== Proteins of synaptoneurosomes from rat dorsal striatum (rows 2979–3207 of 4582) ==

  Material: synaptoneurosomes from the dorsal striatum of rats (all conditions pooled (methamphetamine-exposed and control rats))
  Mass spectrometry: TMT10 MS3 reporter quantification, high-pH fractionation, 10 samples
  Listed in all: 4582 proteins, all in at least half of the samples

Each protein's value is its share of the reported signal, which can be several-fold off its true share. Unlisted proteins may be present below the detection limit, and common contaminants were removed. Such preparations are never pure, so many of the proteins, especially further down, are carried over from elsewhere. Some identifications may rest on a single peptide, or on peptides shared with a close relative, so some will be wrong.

Jakmip2 (Janus kinase and microtubule interacting protein 2) [A0A0G2JT21]: 66 ppm; Blmh (Bleomycin hydrolase) [P70645]: 66 ppm, usual location: cytoplasm and cytoplasmic granule; Vps28 (Vacuolar protein sorting-associated protein 28 homolog) [B5DEN9]: 66 ppm, usual location: cytoplasm and endosome; Jakmip3 (Janus kinase and microtubule interacting protein 3) [D3ZXX4]: 66 ppm; Tmem132a (Transmembrane protein 132A) [Q80WF4]: 66 ppm, usual location: Golgi and endoplasmic reticulum; Islr2 (Immunoglobulin superfamily containing leucine-rich repeat 2) [M0R4G0]: 66 ppm; Dhodh (Dihydroorotate dehydrogenase (quinone), mitochondrial) [Q63707]: 66 ppm, usual location: mitochondrion; Cacnb2 (Voltage-dependent L-type calcium channel subunit beta-2) [Q8VGC3]: 66 ppm, usual location: cell membrane and sarcolemma; Agfg1 (Arf-GAP domain and FG repeat-containing protein 1) [Q4KLH5]: 66 ppm, usual location: nucleus and cytoplasmic vesicle; Wdr41 (WD repeat domain 41) [F7ETI3]: 66 ppm; Necab1 (N-terminal EF-hand calcium-binding protein 1) [Q9ESB5]: 66 ppm, usual location: cytoplasm; Coq2 (4-hydroxybenzoate polyprenyltransferase, mitochondrial) [Q499N4]: 66 ppm, usual location: mitochondrion; Tes (Testin) [Q2LAP6]: 66 ppm, usual location: cytoplasm and cell junction; Ankrd27 (Ankyrin repeat domain 27) [A0A0G2K7U7]: 66 ppm; Prex2 (Phosphatidylinositol-3,4,5-trisphosphate-dependent Rac exchange factor 2) [A0A0G2KA11]: 66 ppm; Ap3b1 (AP-3 complex subunit beta) [D3ZIF5]: 66 ppm; Fry (FRY microtubule binding protein) [A0A0G2K749]: 66 ppm; Ncbp2as2 (NCBP2 antisense 2 (head to head)) [A0A8I5ZKK5]: 66 ppm.
Snx27 (Sorting nexin-27) [Q8K4V4]: 66 ppm, usual location: early endosome membrane and cytoplasm; Ephx2 (Bifunctional epoxide hydrolase 2) [P80299]: 66 ppm, usual location: cytoplasm and peroxisome; Htt (Huntingtin) [P51111]: 66 ppm, usual location: cytoplasm and nucleus; Dip2a (Disco-interacting protein 2 homolog A) [F1LZ43]: 65 ppm; Irak1 (Interleukin-1 receptor-associated kinase 1) [A0A0G2JYX9]: 65 ppm; Mctp1 (Multiple C2 and transmembrane domain-containing protein 1) [D4ABL6]: 65 ppm, usual location: cytoplasmic vesicle and secretory vesicle; Nell2 (Protein kinase C-binding protein NELL2) [Q62918]: 65 ppm, usual location: secreted and cytoplasm; Skic2 (Ski2 like RNA helicase) [A0A0G2QC02]: 65 ppm; Fbxl4 (F-box and leucine-rich repeat protein 4) [B1WBR8]: 65 ppm; Prex1 (Phosphatidylinositol-3,4,5-trisphosphate-dependent Rac exchange factor 1) [A0A8I6GLR6]: 65 ppm; Nipal3 (NIPA-like domain containing 3) [A0A8I5YC77]: 65 ppm; Atg7 (Ubiquitin-like modifier-activating enzyme ATG7) [Q641Y5]: 65 ppm, usual location: cytoplasm and preautophagosomal structure; Trim28 (Transcription intermediary factor 1-beta) [O08629]: 65 ppm, usual location: nucleus; Cops7b (COP9 signalosome subunit 7B) [D3ZU52]: 65 ppm; Ptpre (Receptor-type tyrosine-protein phosphatase epsilon) [B2GV87]: 64 ppm, usual location: cell membrane and cytoplasm; Dglucy (D-glutamate cyclase) [D4A9W3]: 64 ppm; Unk (Unk zinc finger) [D3ZV40]: 64 ppm; Mon1b (Vacuolar fusion protein MON1 homolog) [A0A8I6G3S1]: 64 ppm.
Emc8 (ER membrane protein complex subunit 8) [Q5FVL2]: 64 ppm, usual location: endoplasmic reticulum; Lrfn1 (Leucine-rich repeat and fibronectin type III domain-containing protein 1) [P0C7J6]: 64 ppm, usual location: membrane and synapse; Crot (Peroxisomal carnitine O-octanoyltransferase) [P11466]: 64 ppm, usual location: peroxisome; Fibcd1 (Fibrinogen C domain containing 1) [D4ADA1]: 64 ppm; Afg1l (AFG1-like ATPase) [Q32PX9]: 64 ppm, usual location: mitochondrion; Rdh13 (Retinol dehydrogenase 13) [D3ZFR9]: 64 ppm; Pja2 (E3 ubiquitin-protein ligase Praja-2) [Q63364]: 64 ppm, usual location: cytoplasm and cell membrane; Kcnn3 (Small conductance calcium-activated potassium channel protein 3) [P70605]: 64 ppm, usual location: cell membrane and cytoplasm; Ube3a (Ubiquitin-protein ligase E3A) [F1M7B8]: 64 ppm; Xpr1 (Solute carrier family 53 member 1) [A0A8I6ABE7]: 64 ppm; Commd6 (COMM domain containing 6) [D4A8E7]: 64 ppm; Spryd4 (SPRY domain-containing protein 4) [Q4FZT8]: 64 ppm; Nit2 (Omega-amidase NIT2) [Q497B0]: 64 ppm, usual location: cytoplasm; Abcc1 (Multidrug resistance-associated protein 1) [Q8CG09]: 64 ppm, usual location: cell membrane and basolateral cell membrane; Cpne1 (Copine-1) [D4A1R8]: 64 ppm, usual location: nucleus and cytoplasm; Tubg1 (Tubulin gamma-1 chain) [P83888]: 64 ppm, usual location: cytoplasm and cytoskeleton; Aimp1 (Aminoacyl tRNA synthetase complex-interacting multifunctional protein 1) [A0A8I6A263]: 64 ppm; Cpm (Carboxypeptidase M) [D4A9Q5]: 64 ppm.
Idi1 (Isopentenyl-diphosphate Delta-isomerase 1) [O35760]: 63 ppm, usual location: peroxisome; Tsr2 (Pre-rRNA-processing protein TSR2 homolog) [A0A8I5ZLR7]: 63 ppm; Stxbp6 (Syntaxin binding protein 6) [A0A8I5ZLL4]: 63 ppm; ENSRNOG00000068602 (Histone H2A) [A0A8L2QLK6]: 63 ppm; Erp44 (Endoplasmic reticulum resident protein 44) [A6KJF6]: 63 ppm; Sparcl1 (SPARC-like protein 1) [P24054]: 63 ppm, usual location: secreted and extracellular space; Shd (Src homology 2 domain-containing transforming protein D) [M0R864]: 63 ppm; Slc25a18 (Mitochondrial glutamate carrier 2) [Q505J6]: 63 ppm, usual location: mitochondrion; Plxnc1 (Plexin C1) [A0A8I5ZKT8]: 63 ppm; Chmp1b2 (Similar to RIKEN cDNA 2610002M06) [G3V6A6]: 63 ppm; Ap3s1 (Adaptor related protein complex 3 subunit sigma 1) [A0A8I6AKR4]: 63 ppm; Dhx30 (ATP-dependent RNA helicase DHX30) [Q5BJS0]: 63 ppm, usual location: cytoplasm and mitochondrion; Uba6 (E1 ubiquitin-activating enzyme) [D4A8H3]: 63 ppm; Mtss2 (MTSS I-BAR domain containing 2) [D4A3S6]: 63 ppm; Slc25a29 (Mitochondrial basic amino acids transporter) [Q5HZE0]: 63 ppm, usual location: mitochondrion; Romo1 (Reactive oxygen species modulator 1) [D4A742]: 63 ppm; Usp4 (Ubiquitin carboxyl-terminal hydrolase 4) [B2GUZ1]: 63 ppm, usual location: cytoplasm and nucleus; Chm (Rab proteins geranylgeranyltransferase component A 1) [P37727]: 63 ppm, usual location: cytoplasm and cytosol.
Gns (N-acetylglucosamine-6-sulfatase) [Q32KJ5]: 63 ppm; Wipf2 (WAS/WASL interacting protein family, member 2) [A0A8I6AJB8]: 63 ppm; Kirrel3 (Kirre like nephrin family adhesion molecule 3) [A0A8I5ZQV3]: 63 ppm; Pcsk1n (ProSAAS) [Q9QXU9]: 63 ppm, usual location: secreted and Golgi; Mrpl10 (Large ribosomal subunit protein uL10m) [P0C2C4]: 63 ppm, usual location: mitochondrion; Dars1 (Aspartate--tRNA ligase, cytoplasmic) [P15178]: 63 ppm, usual location: cytoplasm; Sel1l (Protein sel-1 homolog 1) [Q80Z70]: 63 ppm, usual location: endoplasmic reticulum; Mrps23 (Mitochondrial ribosomal protein S23) [D3ZIN7]: 63 ppm; Trappc4 (Trafficking protein particle complex subunit 4) [Q69BT7]: 63 ppm, usual location: postsynaptic cell membrane and Golgi; Agtpbp1 (tubulin-glutamate carboxypeptidase) [G3V8G1]: 63 ppm; Specc1 (Sperm antigen with calponin homology and coiled-coil domains 1) [A0A0G2K5D7]: 63 ppm; Ipcef1 (Interactor protein for cytohesin exchange factors 1) [Q80VL0]: 63 ppm, usual location: cytoplasm and cell membrane; Faf1 (FAS-associated factor 1) [Q924K2]: 62 ppm, usual location: nucleus; Tmx1 (Thioredoxin-related transmembrane protein 1) [A0A8I6A1Z5]: 62 ppm; Cdv3 (Protein CDV3 homolog) [Q5XIM5]: 62 ppm, usual location: cytoplasm; Mrpl44 (Large ribosomal subunit protein mL44) [A6JW80]: 62 ppm; Armc8 (Armadillo repeat-containing protein 8) [F1M943]: 62 ppm; Grik3 (Glutamate receptor ionotropic, kainate 3) [P42264]: 62 ppm, usual location: cell membrane and postsynaptic cell membrane.
Ddi2 (DNA damage inducible 1 homolog 2) [A0A8I5Y0Y2]: 62 ppm; Tbrg4 (FAST kinase domain-containing protein 4) [Q5M9G9]: 62 ppm, usual location: mitochondrion; Araf (Serine/threonine-protein kinase A-Raf) [P14056]: 62 ppm; Pde1a (Phosphodiesterase) [A0A8I6A416]: 62 ppm; Fkbp1a (Peptidyl-prolyl cis-trans isomerase FKBP1A) [Q62658]: 62 ppm, usual location: cytoplasm and cytosol; Map7d1 (MAP7 domain-containing protein 1) [A0A8I5ZM56]: 62 ppm, usual location: cytoplasm and cytoskeleton; Ripor1 (Rho family-interacting cell polarization regulator 1) [Q4FZU8]: 62 ppm, usual location: cytoplasm and Golgi; Pank4 (4'-phosphopantetheine phosphatase) [Q923S8]: 62 ppm, usual location: cytoplasm; Tbc1d5 (TBC1 domain family, member 5) [A0A0G2K712]: 62 ppm; Efr3a (EFR3 homolog A) [A0A8I6ADR8]: 62 ppm; Mia2 (MIA SH3 domain ER export factor 2) [A0A8I5ZSK4]: 62 ppm; Cops8 (COP9 signalosome complex subunit 8) [Q6P4Z9]: 62 ppm, usual location: cytoplasm and nucleus; Ankrd28 (Ankyrin repeat domain 28) [A0A8I5ZRD0]: 62 ppm; Arcn1 (Coatomer subunit delta) [Q66H80]: 62 ppm, usual location: cytoplasm and Golgi; Abcb10 (ATP binding cassette subfamily B member 10) [Q5FVL8]: 62 ppm; Qtrt1 (Queuine tRNA-ribosyltransferase catalytic subunit 1) [Q4QR99]: 62 ppm, usual location: cytoplasm and mitochondrion; Mrpl22 (Large ribosomal subunit protein uL22m) [P0C2C0]: 61 ppm, usual location: mitochondrion; Pdlim5 (PDZ and LIM domain protein 5) [Q62920]: 61 ppm, usual location: postsynaptic density and presynapse.
Cops2 (COP9 signalosome complex subunit 2) [P61203]: 61 ppm, usual location: cytoplasm and nucleus; Dcun1d1 (DCN1-like protein) [A0A8I6AI94]: 61 ppm; Nrp1 (Neuropilin-1) [Q9QWJ9]: 61 ppm, usual location: mitochondrion and cell membrane; Cdc42bpa (Serine/threonine-protein kinase MRCK alpha) [O54874]: 61 ppm, usual location: cytoplasm and cell projection; Prkcd (Protein kinase C delta type) [P09215]: 61 ppm, usual location: cytoplasm and nucleus; Mtmr2 (Phosphatidylinositol-3,5-bisphosphate 3-phosphatase) [A0A8I5ZTB8]: 61 ppm; Tmem178b (Transmembrane protein 178B) [A0A8I6A4J4]: 61 ppm; Cib1 (Calcium and integrin-binding protein 1) [Q9R010]: 61 ppm, usual location: membrane and cell membrane; Prpsap2 (Phosphoribosyl pyrophosphate synthase-associated protein 2) [O08618]: 61 ppm; Pex14 (Peroxisomal membrane protein PEX14) [Q642G4]: 61 ppm, usual location: peroxisome; Acot2 (Acyl-coenzyme A thioesterase 2, mitochondrial) [O55171]: 61 ppm, usual location: mitochondrion; Pls1 (Plastin 1) [A0A0G2QC04]: 61 ppm; Armcx3 (Armadillo repeat-containing X-linked protein 3) [Q5XID7]: 61 ppm, usual location: mitochondrion and cytoplasm; Hmox2 (Heme oxygenase 2) [P23711]: 61 ppm, usual location: microsome membrane and endoplasmic reticulum; Mrpl42 (Large ribosomal subunit protein mL42) [P0C2B9]: 61 ppm, usual location: mitochondrion; Wasf3 (Wiskott-Aldrich syndrome protein family member) [M0R7F3]: 61 ppm; Alg9 (Mannosyltransferase) [D3ZCW5]: 61 ppm; Cmas (N-acylneuraminate cytidylyltransferase) [P69060]: 61 ppm, usual location: nucleus.
Tsc2 (Tuberin) [P49816]: 61 ppm, usual location: lysosome and cytoplasm; Mrpl38 (Large ribosomal subunit protein mL38) [Q5PQN9]: 61 ppm, usual location: mitochondrion; Psen1 (Presenilin-1) [P97887]: 61 ppm, usual location: endoplasmic reticulum and Golgi; Slc25a51 (Mitochondrial nicotinamide adenine dinucleotide transporter SLC25A51) [Q52KK3]: 61 ppm, usual location: mitochondrion; Elfn2 (Extracellular leucine-rich repeat and fibronectin type III domain containing 2) [D3ZH36]: 61 ppm; Itih3 (Inter-alpha-trypsin inhibitor heavy chain H3) [Q63416]: 61 ppm, usual location: secreted; Hddc2 (5'-deoxynucleotidase HDDC2) [D3ZKT8]: 61 ppm; Ocrl (Inositol polyphosphate 5-phosphatase OCRL) [D3ZGS3]: 61 ppm, usual location: cytoplasmic vesicle and phagosome membrane; Stxbp5l (Syntaxin binding protein 5-like) [D3ZU84]: 60 ppm; Unc13c (Protein unc-13 homolog C) [Q62770]: 60 ppm, usual location: cytoplasm and membrane; Tusc3 (Tumor suppressor candidate 3) [Q6AY49]: 60 ppm; Nrdc (Nardilysin) [P47245]: 60 ppm, usual location: mitochondrion and cell projection; Adgra1 (Adhesion G protein-coupled receptor A1) [A0A0G2K4I3]: 60 ppm; Celf2 (CUGBP Elav-like family member 2) [Q792H5]: 60 ppm, usual location: nucleus and cytoplasm; Ephb2 (receptor protein-tyrosine kinase) [F1MAJ0]: 60 ppm; Tmem11 (Transmembrane protein 11, mitochondrial) [B0BN86]: 60 ppm, usual location: mitochondrion; Mdga1 (MAM domain-containing glycosylphosphatidylinositol anchor protein 1) [P85171]: 60 ppm, usual location: cell membrane; Syt2 (Synaptotagmin-2) [P29101]: 60 ppm, usual location: cytoplasmic vesicle and secretory vesicle.
Pik3r4 (Phosphoinositide 3-kinase regulatory subunit 4) [P0C0R5]: 60 ppm, usual location: late endosome and cytoplasmic vesicle; Gas7 (Growth arrest-specific protein 7) [O55148]: 60 ppm, usual location: cytoplasm; Tspan5 (Tetraspanin-5) [Q68VK5]: 60 ppm, usual location: cell membrane; Cars2 (cysteine--tRNA ligase) [A0A8I5ZXZ9]: 60 ppm; Htr1b (5-hydroxytryptamine receptor 1B) [P28564]: 60 ppm, usual location: cell membrane; Trappc8 (Trafficking protein particle complex subunit 8) [F1M9W9]: 60 ppm; Cyth3 (Cytohesin-3) [P97696]: 60 ppm, usual location: cytoplasm and cytosol; Esyt1 (Extended synaptotagmin-1) [Q9Z1X1]: 60 ppm, usual location: endoplasmic reticulum and cell membrane; Mrps7 (Small ribosomal subunit protein uS7m) [Q5I0K8]: 60 ppm, usual location: mitochondrion; Sdhaf1 (Succinate dehydrogenase assembly factor 1, mitochondrial) [B0K036]: 60 ppm, usual location: mitochondrion; Tab3 (TGF-beta activated kinase 1/MAP3K7 binding protein 3) [F1M1D2]: 60 ppm; Gcn1 (GCN1 activator of EIF2AK4) [F1LRI5]: 60 ppm; Cluh (Clustered mitochondria protein homolog) [A0A0U1RRV5]: 60 ppm; Mios (Meiosis regulator for oocyte development) [D3Z9C0]: 60 ppm; Dnajc30 (DnaJ (Hsp40) homolog, subfamily C, member 30) [A6J0F1]: 60 ppm; Mtmr6 (Phosphatidylinositol-3,5-bisphosphate 3-phosphatase MTMR6) [A0A0G2JXT6]: 60 ppm, usual location: cytoplasm and endoplasmic reticulum; Clcn6 (Chloride channel protein) [D4A3H5]: 60 ppm; Alad (Delta-aminolevulinic acid dehydratase) [P06214]: 60 ppm, usual location: cytoplasm and cytosol.
Fam81a (Protein FAM81A) [D4A7T8]: 59 ppm, usual location: postsynaptic density and cytoplasm; GLTP (Glycolipid transfer protein) [B0BNM9]: 59 ppm, usual location: cytoplasm; Grip2 (Glutamate receptor-interacting protein 2) [Q9WTW1]: 59 ppm, usual location: cell membrane and postsynaptic density; Tcaim (T-cell activation inhibitor, mitochondrial) [P0DKR2]: 59 ppm, usual location: mitochondrion; Lrrc47 (Leucine rich repeat containing 47) [F1LT49]: 59 ppm; Galnt2 (Polypeptide N-acetylgalactosaminyltransferase) [A0A8I6AU26]: 59 ppm; Ttc9c (Tetratricopeptide repeat protein 9C) [Q6P5P3]: 59 ppm; Ppfia4 (Liprin-alpha-4) [Q91Z80]: 59 ppm, usual location: cytoplasm and cell surface; Tpk1 (Thiamine pyrophosphokinase) [B5DEJ6]: 59 ppm; Ptp4a2 (Protein tyrosine phosphatase type IVA 2) [Q6P9X4]: 59 ppm, usual location: cell membrane and early endosome; Sgsm2 (Small G protein signaling modulator 2) [A0A0U1RS33]: 59 ppm; Asmtl (Acetylserotonin O-methyltransferase-like) [A0A8I6AKB0]: 59 ppm; Adcy6 (Adenylate cyclase type 6) [Q03343]: 59 ppm, usual location: cell membrane and cell projection; Txnrd1 (Thioredoxin reductase 1, cytoplasmic) [O89049]: 59 ppm, usual location: cytoplasm; Elmod1 (ELMO domain containing 1) [A0A8I6GJG9]: 59 ppm; Vkorc1 (Vitamin K epoxide reductase complex subunit 1) [Q6TEK4]: 59 ppm, usual location: endoplasmic reticulum; Igf1r (Insulin-like growth factor 1 receptor) [P24062]: 59 ppm, usual location: cell membrane; Psmd4 (26S proteasome non-ATPase regulatory subunit 4) [A6K2U1]: 59 ppm.
Wipf3 (WAS/WASL-interacting protein family member 3) [Q9Z0G8]: 59 ppm, usual location: cytoplasm; Ccdc85c (Coiled-coil domain containing 85C) [A0A8I5YBH3]: 59 ppm; Psmd14 (Proteasome (Prosome, macropain) 26S subunit, non-ATPase, 14) [Q4V8E2]: 59 ppm; Galm (Galactose mutarotase) [Q66HG4]: 59 ppm, usual location: cytoplasm; Abcd2 (ATP-binding cassette sub-family D member 2) [Q9QY44]: 59 ppm, usual location: peroxisome; Sars2 (serine--tRNA ligase) [D3ZM09]: 59 ppm; Coq4 (Ubiquinone biosynthesis protein COQ4 homolog, mitochondrial) [Q4FZU1]: 59 ppm, usual location: mitochondrion; Gaa (Lysosomal alpha-glucosidase) [Q6P7A9]: 59 ppm, usual location: lysosome; Ccdc43 (Coiled-coil domain-containing protein 43) [Q5BK07]: 59 ppm; Bin2 (Bridging integrator 2) [Q68FR2]: 59 ppm, usual location: cytoplasm and cell projection; Csde1 (Cold shock domain-containing protein E1) [P18395]: 59 ppm, usual location: cytoplasm and stress granule; Pgp (Glycerol-3-phosphate phosphatase) [D3ZDK7]: 59 ppm; Akr1b7 (Aldo-keto reductase family 1 member B7) [Q5RJP0]: 59 ppm, usual location: cytoplasm; Hbs1l (HBS1-like protein) [Q6AXM7]: 58 ppm, usual location: cytoplasm; Eef1b2 (Eukaryotic translation elongation factor 1 beta 2) [A0A8I6AEG7]: 58 ppm; Nf2 (Merlin) [Q63648]: 58 ppm, usual location: cell membrane and cell projection; Coro1b (Coronin-1B) [O89046]: 58 ppm, usual location: cytoplasm and cytoskeleton; Aars2 (Alanine--tRNA ligase, mitochondrial) [D3ZX08]: 58 ppm, usual location: mitochondrion.
Mcee (Methylmalonyl CoA epimerase) [A0A8I5YC26]: 58 ppm; Atp11b (Phospholipid-transporting ATPase) [A0A8I6A6I4]: 58 ppm; Mical3 (F-actin monooxygenase) [D3ZGN7]: 58 ppm; Susd2 (Sushi domain containing 2) [A0A0G2K0Q8]: 58 ppm; Kifbp (KIF-binding protein) [Q4G074]: 58 ppm, usual location: cytoplasm and cytoskeleton; Akap10 (A-kinase anchoring protein 10) [A0A8I6ABZ8]: 58 ppm; Slc26a6 (Solute carrier family 26 member 6) [D3Z9I5]: 58 ppm; Lrrc8d (Volume-regulated anion channel subunit LRRC8D) [Q5U308]: 58 ppm, usual location: cell membrane and endoplasmic reticulum; Tmem106b (Transmembrane protein 106B) [Q6AYA5]: 58 ppm, usual location: late endosome membrane and lysosome; ENSRNOG00000064986 (Kinesin motor domain-containing protein) [A0A8I6A456]: 58 ppm; Coa3 (Cytochrome c oxidase assembly factor 3) [D3Z9I1]: 58 ppm; Unc5c (Netrin receptor UNC5C) [Q761X5]: 58 ppm, usual location: cell membrane and cell surface; Micos13 (MICOS complex subunit MIC13) [M0R719]: 58 ppm; Sec13 (Protein SEC13 homolog) [Q5XFW8]: 58 ppm, usual location: cytoplasmic vesicle and copii-coated vesicle membrane; Ampd2 (AMP deaminase 2) [Q02356]: 58 ppm; Stat5a (Signal transducer and activator of transcription 5A) [Q62771]: 58 ppm, usual location: cytoplasm and nucleus; Ube4a (Ubiquitin conjugation factor E4 A) [Q6P7A2]: 58 ppm, usual location: cytoplasm; Spr (Sepiapterin reductase) [P18297]: 58 ppm, usual location: cytoplasm.
Mob2 (MOB kinase activator 2) [D3ZLX3]: 58 ppm; Abcc8 (ATP-binding cassette sub-family C member 8) [Q09429]: 57 ppm, usual location: cell membrane; Kazn (Kazrin) [Q5FWS6]: 57 ppm, usual location: cell junction and nucleus; Matk (Megakaryocyte-associated tyrosine-protein kinase) [P41243]: 57 ppm, usual location: cytoplasm and membrane; Gigyf2 (GRB10 interacting GYF protein 2) [A0A8I5ZS67]: 57 ppm; Fkrp (Ribitol-5-phosphate transferase) [Q4KLJ4]: 57 ppm; Gpr88 (G protein-coupled receptor 88) [Q9ESP4]: 57 ppm, usual location: cell membrane and cell projection; Endod1 (Endonuclease domain containing 1) [D3ZIP8]: 57 ppm; Strn4 (Striatin 4) [F1M6V8]: 57 ppm; Pym1 (PYM homolog 1, exon junction complex associated factor) [A0A8I6GKW1]: 57 ppm; Srprb (Signal recognition particle receptor subunit beta) [Q4FZX7]: 57 ppm, usual location: endoplasmic reticulum; Isca2 (Iron-sulfur cluster assembly 2) [D4A4L5]: 57 ppm; Ppm1f (Protein phosphatase 1F) [Q9WVR7]: 57 ppm.